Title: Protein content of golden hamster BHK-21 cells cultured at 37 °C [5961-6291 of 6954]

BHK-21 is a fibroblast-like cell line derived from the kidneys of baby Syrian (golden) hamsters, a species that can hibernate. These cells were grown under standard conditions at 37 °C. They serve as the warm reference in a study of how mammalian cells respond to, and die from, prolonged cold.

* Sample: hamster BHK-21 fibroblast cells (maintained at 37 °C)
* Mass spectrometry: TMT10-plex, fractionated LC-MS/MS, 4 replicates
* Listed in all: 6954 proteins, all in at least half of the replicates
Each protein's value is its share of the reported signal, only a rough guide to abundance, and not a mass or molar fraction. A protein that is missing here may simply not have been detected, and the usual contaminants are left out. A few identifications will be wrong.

Gene,Protein id,Description,Abundance (ppm)
Cdca7l,A0A3Q0DDV7,Cell division cycle-associated 7-like protein isoform X5,7.8
Apba3,A0A3Q0DD82,Amyloid beta A4 precursor protein-binding family A member 3 isoform X4,7.8
Slc9a3r2,A0A1U7QV91,Na(+)/H(+) exchange regulatory cofactor NHE-RF,7.8
Alkbh6,A0A1U7QM69,Alpha-ketoglutarate-dependent dioxygenase alkB homolog 6 isoform X1,7.7
Zyg11b,A0A3Q0CTK1,Protein zyg-11 homolog B,7.7
LOC101824142,A0A1U8CRM7,Coiled-coil domain-containing protein 167,7.7
Med7,A0A1U8BSE8,Mediator of RNA polymerase II transcription subunit 7,7.7
Cdh5,A0A1U7QTB8,Cadherin-5,7.7
Ccdc115,A0A1U7QBH8,Coiled-coil domain-containing protein 115 isoform X1,7.7
Atf1,A0A1U7QGW9,Cyclic AMP-dependent transcription factor ATF-1 isoform X3,7.7
Tfdp1,A0A1U7QZR8,Transcription factor,7.7
Bend3,A0A1U7Q8X7,BEN domain-containing protein 3,7.7
Nfx1,A0A3Q0D066,Transcriptional repressor NF-X1,7.7
Slc37a2,A0A1U8CLS4,Glucose-6-phosphate exchanger SLC37A2,7.6
Ddx28,A0A3Q0D0R4,RNA helicase,7.6
Elf1,A0A3Q0CRW0,ETS-related transcription factor Elf-1 isoform X2,7.6
Jag1,A0A1U7Q9J0,Delta-like protein,7.6
LOC101844684,A0A3Q0D266,Zinc finger protein 431-like,7.6
Gde1,A0A1U8CAW3,Glycerophosphodiester phosphodiesterase 1,7.6
Rwdd2b,A0A1U8BZX3,RWD domain-containing protein,7.5
Ate1,A0A3Q0CU48,Arginyl-tRNA--protein transferase 1,7.5
Smarcd1,A0A1U8BSX7,SWI/SNF-related matrix-associated actin-dependent regulator of chromatin subfamily D member 1 isoform X2,7.5
LOC101823187,A0A1U7QPH6,PrdX deacylase domain-containing protein 1,7.5
Ubn2,A0A3Q0CE78,ubinuclein-2,7.5
Ino80c,A0A1U7Q3C7,INO80 complex subunit C isoform X2,7.5
CUNHXorf38,A0A3Q0D3C5,Uncharacterized protein CXorf38 homolog isoform X4,7.5
Stk38l,A0A1U8C5Y0,Serine/threonine-protein kinase 38-like isoform X2,7.4
Napb,A0A3Q0CUG8,Beta-soluble NSF attachment protein,7.4
Plekha1,A0A1U8C3G1,Pleckstrin homology domain-containing family A member 1 isoform X3,7.4
Gmnn,A0A3Q0CL78,Geminin,7.4
Ubl7,A0A1U8BY49,Ubiquitin-like protein 7,7.4
Rtfdc1,A0A1U7QI91,Replication termination factor 2,7.4
Brwd1,A0A3Q0CWL2,Bromodomain and WD repeat-containing protein 1 isoform X1,7.4
LOC101833833,A0A3Q0CNB1,DEP domain-containing protein 5,7.4
LOC101840630,A0A1U7QZ51,Neurofilament light polypeptide-like,7.4
Casq2,A0A1U7QD56,Calsequestrin,7.4
Nek6,A0A1U8CDL3,NEK6-subfamily protein kinase,7.4
Mtfmt,A0A1U7QVJ4,Methionyl-tRNA formyltransferase mitochondrial,7.3
LOC101833184,A0A1U8CBT6,Zinc finger protein 39-like isoform X3,7.3
Zcchc17,A0A3Q0D1X0,Nucleolar protein of 40 kDa isoform X3,7.3
Creb3l1,A0A1U7QCT2,Cyclic AMP-responsive element-binding protein 3-like protein 1,7.3
Pi15,A0A1U7QIK2,Peptidase inhibitor 15,7.3
Fgd6,A0A3Q0CLP9,FYVE RhoGEF and PH domain-containing protein 6,7.3
Mafg,A0A1U8BZ14,Transcription factor MafG,7.3
Mtss1,A0A1U7QZY4,Metastasis suppressor protein 1 isoform X15,7.3
Ntn1,A0A1U8BHC8,Netrin-1,7.3
Fam3a,A0A1U7QVL8,Protein FAM3A,7.3
Ids,A0A1U7QTX1,Iduronate 2-sulfatase,7.3
Frmd8,A0A1U8C8V4,FERM domain-containing protein 8,7.3
Znf292,A0A1U7R730,Zinc finger protein 292,7.2
LOC110339934,A0A3Q0CHV2,Nuclear distribution protein nudE-like 1,7.2
F2,A0A1U7QFC8,Prothrombin,7.2
Klhl9,A0A1U7QW33,Kelch-like protein 9,7.2
Fam120b,A0A3Q0DCN8,Constitutive coactivator of peroxisome proliferator-activated receptor gamma isoform X2,7.2
Olfml2b,A0A1U7QNU7,Olfactomedin-like protein 2B isoform X2,7.2
Tm7sf3,A0A3Q0CV29,Transmembrane 7 superfamily member 3,7.2
Fbxo22,A0A1U7QN65,F-box only protein 22,7.2
Unk,A0A1U8BZ88,RING finger protein unkempt homolog isoform X1,7.2
Pias2,A0A3Q0D112,E3 SUMO-protein ligase PIAS2,7.2
Ankrd28,A0A3Q0D3F2,Serine/threonine-protein phosphatase 6 regulatory ankyrin repeat subunit A isoform X2,7.2
Arl14ep,A0A3Q0CXJ9,ARL14 effector protein,7.2
LOC101838170,A0A1U7RCS0,Protein argonaute-1 isoform X1,7.1
Tmcc3,A0A1U7QAK8,Transmembrane and coiled-coil domains protein 3,7.1
Lztfl1,A0A1U8CQB0,Leucine zipper transcription factor-like protein 1,7.1
Zfx,A0A1U8CU56,Zinc finger X-chromosomal protein isoform X2,7.1
Supt3h,A0A3Q0CU65,Transcription initiation protein SPT3 homolog isoform X2,7.1
Cdca8,A0A1U7RCQ5,Borealin,7.1
Tfcp2,A0A1U8BTF7,Alpha-globin transcription factor CP2 isoform X1,7.1
Chst14,A0A1U7Q5F7,Carbohydrate sulfotransferase,7.1
Afmid,A0A1U7QP82,Kynurenine formamidase,7.1
Nepro,A0A1U8BYJ6,Nucleolus and neural progenitor protein isoform X2,7.1
March5,A0A1U7QD46,E3 ubiquitin-protein ligase MARCHF5,7
March6,A0A3Q0DAH2,RING-type E3 ubiquitin transferase,7
Telo2,A0A3Q0D9N1,Telomere length regulation protein TEL2 homolog isoform X2,7
LOC101838408,A0A3Q0CYP0,histone-lysine N-methyltransferase SETDB2,7
Ankrd10,A0A1U7QRV4,Ankyrin repeat domain-containing protein 10 isoform X1,7
Rapgef1,A0A3Q0DGG2,Rap guanine nucleotide exchange factor 1,7
LOC106022469,A0A3Q0DHH8,zinc finger protein 431-like,7
Adora1,A0A1U8C6F5,Adenosine receptor A1,7
Zfyve26,A0A3Q0CUS3,Zinc finger FYVE domain-containing protein 26,7
LOC101830756,A0A3Q0CEW4,Histidine-rich glycoprotein-like,7
Lpcat1,A0A3Q0DDP9,Lysophosphatidylcholine acyltransferase 1,7
Tardbp,A0A1U7R1X6,TAR DNA-binding protein 43,7
Adat2,A0A1U7Q3J6,tRNA-specific adenosine deaminase 2,7
Gps1,A0A1U7Q5G0,COP9 signalosome complex subunit 1 isoform X9,7
Fbxw9,A0A3Q0CH34,F-box/WD repeat-containing protein 9 isoform X3,7
Fuk,A0A3Q0CPW5,L-fucose kinase,7
Ssr2,A0A1U7QVW2,Translocon-associated protein subunit beta,7
Cbfb,A0A1U7QP27,Core-binding factor subunit beta isoform X1,7
LOC101833306,A0A3Q0CF14,PRKCA-binding protein,6.9
Gid4,A0A1U7QA87,Glucose-induced degradation protein 4 homolog,6.9
Tmem128,A0A1U7Q9N2,Transmembrane protein 128,6.9
Bloc1s4,A0A1U7QJH4,Biogenesis of lysosome-related organelles complex 1 subunit 4,6.9
Btrc,A0A3Q0D7Z0,F-box/WD repeat-containing protein 1A isoform X6,6.9
Dennd1a,A0A1U7QVY9,DENN domain-containing protein 1A isoform X5,6.9
Armcx5,A0A1U7QHQ0,Armadillo repeat-containing X-linked protein 5,6.9
Itpkc,A0A1U7RG89,Kinase,6.9
Txndc15,A0A1U7QGE1,Thioredoxin domain-containing protein 15,6.9
Mtf2,A0A1U8C6Q3,Metal-response element-binding transcription factor 2 isoform X1,6.9
Fam171a1,A0A3Q0D834,Protein FAM171A1,6.9
Cad,A0A1U7QS73,CAD protein isoform X2,6.9
Lrch1,A0A1U8C1S9,Leucine-rich repeat and calponin homology domain-containing protein 1 isoform X4,6.9
Phf20l1,A0A1U8CH42,PHD finger protein 20-like protein 1,6.9
Myh13,A0A1U7QA62,Myosin-13,6.8
Cnot6l,A0A3Q0CLT3,poly(A)-specific ribonuclease,6.8
Gpn2,A0A1U7QIE2,GPN-loop GTPase 2,6.8
Anapc16,A0A3Q0CRG2,Anaphase-promoting complex subunit 16,6.8
Ebag9,A0A1U7Q8B8,Receptor-binding cancer antigen expressed on SiSo cells,6.8
Daxx,A0A1U8CJY3,Death domain-associated protein 6,6.8
Spin1,A0A1U8BFI3,Spindlin-1,6.8
Mettl21a,A0A1U8C0D3,Protein N-lysine methyltransferase METTL21A,6.8
Commd7,A0A1U7R544,COMM domain-containing protein 7,6.8
Pibf1,A0A3Q0CQL2,Progesterone-induced-blocking factor 1,6.8
Mfsd2a,A0A3Q0DFH0,Sodium-dependent lysophosphatidylcholine symporter 1 isoform X4,6.8
LOC101841805,A0A1U7QSF2,Cytochrome c oxidase subunit 7A2 mitochondrial,6.7
Rnf10,A0A1U7R1D1,E3 ubiquitin-protein ligase RNF10,6.7
Mpzl1,A0A1U7QNR3,Myelin protein zero-like protein 1 isoform X1,6.7
Mbd1,A0A3Q0CW54,Methyl-CpG-binding domain protein 1 isoform X9,6.7
Sh3bgrl2,A0A3Q0CWD8,SH3 domain-binding glutamic acid-rich-like protein 2,6.7
Pbld,A0A3Q0CRD8,Phenazine biosynthesis-like domain-containing protein,6.7
Agap1,A0A1U7R6Y9,Arf-GAP with GTPase ANK repeat and PH domain-containing protein 1 isoform X6,6.7
Tdp2,A0A1U7QFG6,Tyrosyl-DNA phosphodiesterase 2,6.6
Prcc,A0A1U7QJD0,Proline-rich protein PRCC,6.6
Slc25a37,A0A1U7QQQ9,Mitoferrin-1,6.6
Cpeb4,A0A1U7R878,Cytoplasmic polyadenylation element-binding protein 4 isoform X4,6.6
Hmbox1,A0A3Q0CZ81,Homeobox-containing protein 1,6.6
Tp53bp2,A0A3Q0CZB8,Apoptosis-stimulating of p53 protein 2,6.6
Flywch1,A0A1U8CP36,FLYWCH-type zinc finger-containing protein 1,6.6
Rcbtb2,A0A1U8BTT5,RCC1 and BTB domain-containing protein 2 isoform X6,6.6
Kansl1,A0A3Q0CRZ1,KAT8 regulatory NSL complex subunit 1,6.6
Sp3,A0A3Q0D4W5,Transcription factor Sp3,6.6
LOC101841525,A0A1U7QXF4,Melanoma-associated antigen 11-like,6.6
Calhm2,A0A1U7Q5I4,Calcium homeostasis modulator protein 2,6.5
Fzr1,A0A1U7QXS7,FIZZY-RELATED protein homolog,6.5
Znf277,A0A1U8CCI7,Zinc finger protein 277,6.5
Dusp23,A0A1U7R024,protein-tyrosine-phosphatase,6.5
Tmem260,A0A3Q0CD53,Transmembrane protein 260 isoform X2,6.5
Actr5,A0A3Q0DBA2,Actin-related protein 5,6.5
Atp11a,A0A1U8C651,Phospholipid-transporting ATPase,6.5
Slc25a15,A0A1U8CQX0,mitochondrial Ornithine transporter 1 isoform X2,6.5
Borcs6,A0A1U8BHB3,BLOC-1-related complex subunit 6,6.5
Ahdc1,A0A1U8C889,AT-hook DNA-binding motif-containing protein 1,6.5
Mfsd4a,A0A3Q0CEZ0,Major facilitator superfamily domain-containing protein 4A,6.5
Fpgt,A0A1U7R8R2,Fucose-1-phosphate guanylyltransferase isoform X2,6.4
Dpy19l3,A0A3Q0D9Q8,Probable C-mannosyltransferase DPY19L3,6.4
Pts,A0A1U7QN32,6-pyruvoyl tetrahydrobiopterin synthase,6.4
Pla2g6,A0A3Q0CKE9,phospholipase A2,6.4
Nmnat3,A0A3Q0D3T2,Nicotinamide-nucleotide adenylyltransferase,6.4
Rab2b,A0A3Q0CEF1,Ras-related protein Rab-2B,6.4
Sergef,A0A3Q0DGC4,Secretion-regulating guanine nucleotide exchange factor isoform X3,6.4
G3bp2,A0A1U7QID3,Ras GTPase-activating protein-binding protein 2 isoform X1,6.3
Wdr73,A0A1U7R253,WD repeat-containing protein 73,6.3
Kctd18,A0A1U8CAY3,BTB/POZ domain-containing protein KCTD18 isoform X2,6.3
Mdfic,A0A1U7QU62,MyoD family inhibitor domain-containing protein isoform X1,6.3
Snx25,A0A1U8BS10,Sorting nexin-25 isoform X2,6.3
Chek1,A0A1U8CLY7,Serine/threonine-protein kinase Chk1,6.3
LOC101828040,A0A3Q0D0P7,non-specific serine/threonine protein kinase,6.3
Habp4,A0A1U7QSY8,Intracellular hyaluronan-binding protein 4,6.3
Scap,A0A1U7QUM1,Sterol regulatory element-binding protein cleavage-activating protein,6.2
Pgs1,A0A3Q0CJC4,CDP-diacylglycerol--glycerol-3-phosphate 3-phosphatidyltransferase,6.2
Nek3,A0A1U8CTR8,Serine/threonine-protein kinase Nek3 isoform X4,6.2
Pex19,A0A1U7R2P7,Peroxisomal biogenesis factor 19,6.2
Tmem126b,A0A1U8C7I0,Complex I assembly factor TMEM126B mitochondrial,6.2
Zwint,A0A1U8C0P5,ZW10 interactor,6.2
Aurka,A0A1U7QWD0,Aurora kinase,6.2
Cbx6,A0A1U8BTR1,Chromobox protein homolog 6,6.2
Ccdc174,A0A1U7Q6W1,Coiled-coil domain-containing protein 174,6.2
CUNH8orf76,A0A3Q0DAJ3,Uncharacterized protein C8orf76 homolog isoform X2,6.2
C2cd3,A0A3Q0CWY8,C2 domain-containing protein 3,6.2
LOC101836688,A0A1U7RA04,Zinc finger protein 655,6.1
Ankh,A0A3Q0D883,Progressive ankylosis protein homolog,6.1
LOC106023005,A0A1U8D4A5,Consortin-like,6.1
U2af1,A0A1U7QMJ3,Splicing factor U2AF 35 kDa subunit isoform X1,6.1
Kif7,A0A3Q0D222,Kinesin-like protein KIF7,6.1
Myl4,A0A1U7QBF3,Myosin light chain 4,6.1
Acly,A0A1U7RF50,ATP-citrate synthase,6.1
Rpusd3,A0A3Q0CIN7,RNA pseudouridylate synthase domain-containing protein 3 isoform X2,6.1
Atf6b,A0A1U7R675,Cyclic AMP-dependent transcription factor ATF-6 beta isoform X2,6.1
Clspn,A0A3Q0DEJ6,Claspin isoform X2,6.1
Bfar,A0A1U8CDA9,Bifunctional apoptosis regulator isoform X2,6.1
Pgghg,A0A1U7QE64,Protein-glucosylgalactosylhydroxylysine glucosidase,6.1
Ssx2ip,A0A1U8CPI5,Afadin- and alpha-actinin-binding protein,6.1
ND4,C9VZR6,NADH-ubiquinone oxidoreductase chain 4,6.1
Lgals9,A0A1U8C2N6,Galectin,6.1
Efcab14,A0A1U8BWC9,EF-hand calcium-binding domain-containing protein 14,6.1
Mblac2,A0A1U7Q856,Metallo-beta-lactamase domain-containing protein 2 isoform X1,6.1
Pop7,A0A1U7QTE7,Ribonuclease P protein subunit p20,6.1
Taf9,A0A1U7QBM1,Transcription initiation factor TFIID subunit 9,6
CUNHXorf40B,A0A1U8CZS9,protein CXorf40B homolog,6
Cir1,A0A1U8C665,Corepressor interacting with RBPJ 1,6
Mctp2,A0A3Q0DET8,Multiple C2 and transmembrane domain-containing protein 2 isoform X2,6
Znf318,A0A3Q0CUD9,Zinc finger protein 318,6
Idh3g,A0A3Q0CE90,Isocitrate dehydrogenase,6
Kiaa1671,A0A1U8C6Z0,Uncharacterized protein KIAA1671 homolog isoform X1,6
Vps13d,A0A3Q0D5Z1,Vacuolar protein sorting-associated protein 13D,6
Ankrd46,A0A1U7Q8D0,Ankyrin repeat domain-containing protein 46,6
Pdzd11,A0A1U7R7R0,PDZ domain-containing protein 11,6
LOC101832176,A0A1U7RHA6,DNA-(apurinic or apyrimidinic site) lyase,6
Nckipsd,A0A1U7QX91,NCK-interacting protein with SH3 domain,5.9
Rpp14,A0A1U7QEN0,Ribonuclease P protein subunit p14,5.9
Scyl3,A0A3Q0CSH9,Protein-associating with the carboxyl-terminal domain of ezrin isoform X2,5.9
Npnt,A0A1U7QMF3,Nephronectin isoform X4,5.9
Egln1,A0A1U7QCE1,hypoxia-inducible factor-proline dioxygenase,5.9
Dkk3,A0A1U8C0E2,Dickkopf-related protein 3,5.9
Lrp6,A0A1U7QTT4,Low-density lipoprotein receptor-related protein,5.9
Traf3,A0A1U7QL26,TNF receptor-associated factor,5.9
Phf8,A0A1U7R277,Histone lysine demethylase PHF8 isoform X2,5.9
Cep152,A0A3Q0CMN9,Centrosomal protein of 152 kDa,5.9
Alas1,A0A1U8BZ72,5-aminolevulinate synthase,5.9
Sytl2,A0A1U8C857,Synaptotagmin-like protein 2 isoform X1,5.9
Def8,A0A3Q0CQ83,Differentially expressed in FDCP 8 homolog isoform X2,5.9
Arl6ip4,A0A1U8CL46,ADP-ribosylation factor-like protein 6-interacting protein 4,5.8
Plekhg5,A0A3Q0D6K3,Pleckstrin homology domain-containing family G member 5,5.8
Mark4,A0A3Q0CE97,non-specific serine/threonine protein kinase,5.8
Sp2,A0A1U7QYV5,Transcription factor Sp2,5.8
Jph1,A0A1U8BFU4,Junctophilin,5.8
Ppp2r5b,A0A1U7Q2U2,Serine/threonine-protein phosphatase 2A 56 kDa regulatory subunit,5.8
LOC101836185,A0A1U7QY51,Transmembrane protein 131-like,5.8
Ginm1,A0A1U7Q877,Glycoprotein integral membrane protein 1 isoform X2,5.8
Polr2m,A0A1U7QJX8,DNA-directed RNA polymerase II subunit GRINL1A,5.8
LOC110339816,A0A3Q0CC55,2-(3-amino-3-carboxypropyl)histidine synthase subunit 1,5.8
Kansl2,A0A1U8BHP7,KAT8 regulatory NSL complex subunit 2,5.8
LOC106022744,A0A1U8CRG5,Maestro heat-like repeat-containing protein family member 1,5.8
Dennd5b,A0A3Q0CV47,DENN domain-containing protein 5B,5.7
Acot8,A0A3Q0DGW6,palmitoyl-CoA hydrolase,5.7
Akt1s1,A0A1U8CW17,Proline-rich AKT1 substrate 1 isoform X1,5.7
Slc23a2,A0A1U7QLM9,Solute carrier family 23 member 2,5.7
Tcaim,A0A1U7QZA2,T-cell activation inhibitor mitochondrial,5.7
Rpap2,A0A1U7R1B4,RNA polymerase II subunit B1 CTD phosphatase RPAP2 homolog,5.7
Acd,A0A1U7QZJ6,Adrenocortical dysplasia protein homolog isoform X2,5.7
Tmem184c,A0A1U7QNV0,Transmembrane protein 184C,5.7
Slc9a9,A0A3Q0D8D6,Sodium/hydrogen exchanger,5.7
Lamp2,A0A1U8CIE5,Lysosome-associated membrane glycoprotein 2 isoform X3,5.7
Ypel5,A0A3Q0CW63,Protein yippee-like,5.7
Hivep2,A0A1U8BQW9,Transcription factor HIVEP2,5.7
Pigw,A0A1U8CDZ6,Phosphatidylinositol-glycan biosynthesis class W protein,5.7
Fdx1l,A0A1U7QGR0,Ferredoxin-2 mitochondrial,5.7
Trim44,A0A3Q0D2V1,Tripartite motif-containing protein 44,5.7
Hps1,A0A1U8C4Y3,Hermansky-Pudlak syndrome 1 protein isoform X1,5.7
Tjp1,A0A1U8CIZ8,Tight junction protein ZO-1 isoform X6,5.7
Lin54,A0A1U7QZK1,Protein lin-54 homolog,5.7
Mlf2,A0A1U7Q8G1,Myeloid leukemia factor 2,5.7
Samd8,A0A1U7QPW7,Sphingomyelin synthase-related protein 1 isoform X1,5.7
Cmtm6,A0A1U7QM26,CKLF-like MARVEL transmembrane domain-containing protein 6,5.7
Pgam5,A0A1U7RBL3,Serine/threonine-protein phosphatase PGAM5 mitochondrial,5.6
Arhgef5,A0A1U7R0E6,Rho guanine nucleotide exchange factor 5 isoform X2,5.6
Stk11,B9ZZS0,non-specific serine/threonine protein kinase,5.6
Dus1l,A0A1U7QL16,tRNA-dihydrouridine(16/17) synthase,5.6
Immt,A0A3Q0D0D7,MICOS complex subunit MIC60,5.6
Kat14,A0A3Q0CHM3,Cysteine-rich protein 2-binding protein,5.6
Syncrip,A0A1U8BW73,Heterogeneous nuclear ribonucleoprotein Q isoform X1,5.6
LOC106022850,A0A1U8CRZ3,2-hydroxyacyl-CoA lyase,5.6
LOC101825885,A0A3Q0CCI2,RNA-binding protein Luc7-like 2,5.6
Rtn3,A0A3Q0CMG2,Reticulon,5.6
Mtmr14,A0A1U7Q6X7,Myotubularin-related protein 14 isoform X2,5.6
Rbfa,A0A1U7Q606,Ribosome-binding factor A mitochondrial,5.5
Borcs5,A0A3Q0CUX9,BLOC-1-related complex subunit 5,5.5
Abhd13,A0A1U7QYK0,Protein ABHD13,5.5
Ostm1,A0A1U7QJ09,Osteopetrosis-associated transmembrane protein 1,5.5
Fxyd6,A0A1U8BQ90,FXYD domain-containing ion transport regulator,5.5
Gna12,A0A1U7QSM6,Guanine nucleotide-binding protein subunit alpha-12,5.5
Secisbp2l,A0A3Q0CN26,Selenocysteine insertion sequence-binding protein 2-like,5.5
Cnksr2,A0A1U7QTC5,Connector enhancer of kinase suppressor of ras 2 isoform X5,5.5
Fgfr1op,A0A3Q0D7Q6,FGFR1 oncogene partner,5.5
Pik3r2,A0A1U7R564,Phosphatidylinositol 3-kinase regulatory subunit beta isoform X2,5.5
Pafah2,A0A1U7QS03,Platelet-activating factor acetylhydrolase,5.5
Plekhf1,A0A1U7R682,Pleckstrin homology domain-containing family F member 1,5.5
Gpat2,A0A1U7Q4L4,Glycerol-3-phosphate acyltransferase 2 mitochondrial,5.4
Cd47,A0A1U8C1Q6,Leukocyte surface antigen CD47,5.4
Naa38,A0A1U7QJV7,N-alpha-acetyltransferase 38 NatC auxiliary subunit isoform X2,5.4
Calcrl,A0A1U8CN20,Calcitonin gene-related peptide type 1 receptor,5.4
Atl1,A0A3Q0CV14,Atlastin-1,5.4
Il17ra,A0A1U8BEX6,Interleukin-17 receptor A,5.4
Prpf40b,A0A1U8BKN9,Pre-mRNA-processing factor 40 homolog B isoform X9,5.4
Gmeb1,A0A3Q0D1S2,Glucocorticoid modulatory element-binding protein 1 isoform X1,5.4
LOC101823249,A0A1U8CZF4,H-2 class I histocompatibility antigen Q10 alpha chain-like,5.4
Crtc2,A0A1U7R5W8,CREB-regulated transcription coactivator 2,5.3
Acvr1,A0A3Q0CQC8,receptor protein serine/threonine kinase,5.3
Col1a2,A0A1U7R801,Collagen alpha-2(I) chain,5.3
Polr3h,A0A1U8BTE5,DNA-directed RNA polymerase subunit,5.3
Foxj2,A0A3Q0CIE8,Forkhead box protein J2 isoform X2,5.3
Scai,A0A3Q0DAW0,Protein SCAI,5.3
Zbtb38,A0A1U8CAK8,Zinc finger and BTB domain-containing protein 38,5.3
Fam49a,A0A1U7QU32,CYFIP-related Rac1 interactor A,5.3
Xiap,A0A1U8C2K5,E3 ubiquitin-protein ligase XIAP,5.3
Fam76a,A0A3Q0D6C1,Protein FAM76A,5.3
Fez2,A0A1U8C6Q0,Fasciculation and elongation protein zeta-2 isoform X2,5.3
Vasp,A0A3Q0C9S6,Vasodilator-stimulated phosphoprotein isoform X3,5.3
Rest,A0A3Q0D7Y0,RE1-silencing transcription factor,5.3
Arl5b,A0A3Q0D840,ADP-ribosylation factor-like protein 5B isoform X2,5.3
Aagab,A0A3Q0CZS1,Alpha- and gamma-adaptin-binding protein p34 isoform X2,5.3
Esrra,A0A1U7Q4V2,Steroid hormone receptor ERR1,5.2
Fkrp,A0A3Q0CEJ5,Ribitol-5-phosphate transferase,5.2
Slc35b4,A0A1U7R778,Solute carrier family 35 member B4,5.2
Ablim1,A0A3Q0CPA9,Actin-binding LIM protein 1,5.2
Spp1,Q0WX06,Osteopontin,5.2
Dip2a,A0A1U8C1C7,Disco-interacting protein 2 homolog A isoform X5,5.2
Net1,A0A3Q0CMK2,Neuroepithelial cell-transforming gene 1 protein isoform X2,5.2
Dhx57,A0A3Q0CWA4,ATP-dependent RNA helicase DHX57,5.2
Atf2,A0A1U8CP82,Cyclic AMP-dependent transcription factor ATF-2 isoform X2,5.2
Gfap,A0A1U7QDQ4,Glial fibrillary acidic protein,5.2
CUNH8orf37,A0A1U7Q8P0,Cilia- and flagella-associated protein 418,5.1
LOC110340090,A0A3Q0CJX1,Unconventional myosin-IXb-like,5.1
Cdc20,A0A1U8CHE9,Cell division cycle protein 20 homolog,5.1
Selenoi,A0A1U7Q979,Ethanolaminephosphotransferase 1,5.1
Ulk1,A0A1U7R152,Serine/threonine-protein kinase,5.1
Gtpbp3,A0A3Q0CHN9,tRNA modification GTPase GTPBP3 mitochondrial,5.1
Mettl18,A0A1U7QRC6,protein-histidine N-methyltransferase,5.1
Pkp4,A0A1U8BKS0,Plakophilin-4 isoform X9,5.1
Znf667,A0A3Q0DHE8,Zinc finger protein 667,5.1
Ackr3,A0A1U7R951,Atypical chemokine receptor 3,5.1
LOC101835612,A0A1U7R5U7,Probable N-acetyltransferase CML1,5.1
Znf511,A0A1U7QBS8,Zinc finger protein 511 isoform X2,5.1
Ttc28,A0A3Q0DG66,Tetratricopeptide repeat protein 28 isoform X4,5.1
Tsku,A0A1U7QK90,Tsukushin,5.1
Asb1,A0A3Q0DB15,Ankyrin repeat and SOCS box protein 1 isoform X2,5.1
Supt7l,A0A1U7QS89,STAGA complex 65 subunit gamma,5.1
Ptpn11,A0A1U7R481,Tyrosine-protein phosphatase non-receptor type,5.1
Bcr,A0A1U7QC63,Breakpoint cluster region protein,5.1
Atp5sl,A0A1U7RDT4,ATP synthase subunit s-like protein isoform X2,5
LOC101838445,A0A1U8CKU7,zinc finger protein 431,5
Amotl1,A0A3Q0DCV1,Angiomotin-like protein 1,5
Btbd9,A0A1U7QMI5,BTB/POZ domain-containing protein 9,5
Slain2,A0A3Q0D3V0,SLAIN motif-containing protein 2,5
CUNH21orf2,A0A1U7Q6D4,Protein C21orf2 homolog isoform X2,5
LOC101827128,A0A1U7R6T5,Peroxin-13,5
Casp2,A0A1U7QP39,Caspase-2 isoform X1,5
Tepsin,A0A1U7QAV4,AP-4 complex accessory subunit tepsin,5
Ubac2,A0A1U8CIS3,Ubiquitin-associated domain-containing protein 2 isoform X2,5
E2f3,A0A3Q0CJ67,Transcription factor E2F3 isoform X2,5
Tlcd1,A0A1U8CE19,Calfacilitin isoform X1,5